# Homo sapiens SHLD2, Shieldin complex subunit 2 [Q86V20]

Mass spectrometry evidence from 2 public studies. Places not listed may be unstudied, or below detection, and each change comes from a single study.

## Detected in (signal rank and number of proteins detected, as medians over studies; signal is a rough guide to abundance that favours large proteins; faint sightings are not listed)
2-cell embryo — #620 of 6100 (1 study)
germinal vesicle oocytes — #770 of 6000 (1 study)
blastocyst — #2600 of 5800 (1 study)
1321N1 cells — #7500 of 11000 (1 study)